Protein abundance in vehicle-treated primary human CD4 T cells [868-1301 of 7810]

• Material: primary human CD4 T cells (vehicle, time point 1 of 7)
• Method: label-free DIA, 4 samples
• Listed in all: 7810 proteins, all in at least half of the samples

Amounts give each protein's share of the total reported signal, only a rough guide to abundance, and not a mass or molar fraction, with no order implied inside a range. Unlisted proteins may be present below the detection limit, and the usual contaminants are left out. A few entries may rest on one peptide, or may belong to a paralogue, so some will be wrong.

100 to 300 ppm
ABCE1; ABCF1; ABI3; ACAA1; ACAT2; ACIN1; ACSL3; ACSL4; ACTL6A; ACTR1A; ACYP1; ADAR; ADD3; ADGRE5; ADRM1; AGK; AIMP1; AIMP2; AKR1B1; ALDH18A1.
ALDH9A1; AP1B1; AP1G2; AP1M1; APBB1IP; APOL2; ARHGAP15; ARHGAP17; ARPC5L; ARRB2; ATAD3A; ATG3; ATP2A3; ATP5F1E/ATP5F1EP2; ATP5PB; ATP5PO; ATP6V1B2; BANF1; BCLAF1; BDH1.
BIN2; BUD31; BZW2; C11orf54; C1orf122; CAPN2; CARHSP1; CASP1; CBFB; CD2; CD247; CD38; CD4; CD47; CD48; CD6; CD74; CD99; CDK1; CDK2.
CEPT1; CHCHD2; CHD4; CHMP4B; CIRBP; CKAP5; CLTB; CNPY2; COASY; COPS3; COPS4; COX17; CPSF1; CPSF6; CRIP1; CRKL; CRYZ; CSTF2; CTBP1; CTPS1.
CTSS; CYB5R3; CYFIP1; CYFIP2; CYTH2; DAD1; DCPS; DDX18; DDX19A; DDX24; DEF6; DENND2A; DHRS7; DKC1; DNAJA1; DNAJA2; DNAJB1; DNM1L; DNMT1; DNPEP.
DOCK10; DOCK8; DOK2; DPM1; DPP4; DPP7; DTYMK; ECI1; ECPAS; EDC4; EDF1; EEF1E1; EHD3; EIF1AY; EIF3E; EIF3G; EIF3J; EIF4A3; EIF4B; EIF4E.
EIF5; EIF5B; ELMO1; EML4; ENOPH1; ENSA; EPB41; ERP44; ESYT2; EXOSC4; FAH; FAM107B; FAM120A; FARSA; FH; FIP1L1; FKBP11; FKBP1A; FKBP2; FKBP4.
FKBP5; FLOT1; FLYWCH1; FMNL2; FNBP1; GALK1; GAPVD1; GATAD2B; GCN1; GDI1; GFPT1; GFUS; GGCT; GGH; GIMAP1; GIMAP4; GIT1; GLIPR2; GMFB; GNPDA1.
GORASP2; GOT1; GPS1; GRB2; GRK3; GRPEL1; GSDMD; GTF2F1; GTF2I; GYG1; H1-2; H1-3; HARS1; HAT1; HINT1; HINT2; HLA-DRA; HLA-DRB1; HMGA1; HMOX2.
HNRNPH2; HSP90B2P; HTATSF1; HUWE1; IARS1; IDI1; IFI35; IKZF1; IMPA1; INPP5D; IPO4; IPO7; IQGAP2; ISG20; JPT2; KARS1; KIF5B; KLC1; KYAT3; LAMTOR1.
LARP1; LGALS3; LMAN1; LPXN; LRCH4; LRRC40; LRRC47; LSM4; LUC7L3; LYPLA1; MAN2B1; MAPK1; MBNL1; MICAL1; MKI67; MOB1B; MSH2; MT-ATP6; MT1G; MTCH2.
MTDH; MTHFD1L; MTREX; MYBBP1A; MYDGF; MYO1F; NAMPT; NARS1; NCAPD2; NCBP1; NCKAP1L; NDRG1; NDUFA13; NDUFA5; NDUFA8; NDUFAB1; NDUFB11; NDUFS2; NECAP2; NFATC2.
NFKB1; NFKB2; NME1; NMT1; NOSIP; NSDHL; NSFL1C; NSUN2; NUDCD2; NUP50; OAS3; OGFR; OGT; OXCT1; PABPN1; PAFAH1B1; PBDC1; PCK2; PCMT1; PCNP.
PDCD10; PDHA1; PDS5A; PEPD; PFAS; PFDN1; PFDN2; PFDN4; PGRMC1; PHF5A; PIK3CD; PIN1; PITPNB; PKN1; PLCG1; PLIN3; PML; PNN; POLD1; POLDIP3.
POLR2A; PPID; PPM1G; PPP1R18; PPP1R7; PPP2R5D; PPP6C; PPP6R1; PREP; PRKAR1A; PRMT5; PRPF19; PRPF6; PRPS1; PRPS2; PSAP; PSMC1; PSMC4; PSMD12; PSMD13.
PSMD5; PSMD7; PSME3; PSMG1; PTBP3; PTPN1; PTPN7; PTPRCAP; Q6ZSR9 (Uncharacterized protein FLJ45252); RAB2A; RAB8B; RAD21; RALA; RANGAP1; RAP1GDS1; RAVER1; RBBP7; RCSD1; RFC4; RFC5.
RNASET2; RNPEP; RNPS1; RPA3; RPL26; RPL26L1; RPL35A; RPL37A; RPS24; RPS27; RPS29; RRM2; RTCB; RTN4; RTRAF; RUNX3; SACM1L; SASH3; SCAF4; SDCBP.
SDHA; SEC13; SEC22B; SEC23B; SEC31A; SEC61G; SERPINB6; SF3B6; SGTA; SKP1; SLC1A5; SLC25A24; SMAD2; SMAP2; SMARCC1; SMC2; SMC3; SMC4; SMCHD1; SMU1.
SNAP23; SNRPB2; SNRPC; SNW1; SNX5; SON; SP140L; SPCS1; SRP14; SRP54; SRP72; SRPRB; SRRM1; SRRM2; SRRT; SRSF11; SRSF4; SRSF5; SRSF9; STAT3.
STAT4; STAT5A; STING1; STK3; STK39; STK4; STRAP; STT3A; STT3B; SUGT1; SUN2; SYNE2; TAP2; TBC1D10C; TCERG1; THOC2; THOC3; TIPRL; TMED10; TMED9.
TOP2B; TRAF3IP3; TRB; TRIR; TRMT112; TSN; TUBA1C; TUBB3; TXNDC5; TXNL1; TYMP; U2SURP; UBA2; UBA6; UBAP2L; UBE2K; UBQLN2; UBR4; UBTF; UBXN1.
UCHL5; UGGT1; UPF1; UQCRB; UQCRC1; URM1; UROD; USP39; VAPA; VAV1; VCL; WASF2; WBP2; ZNF706.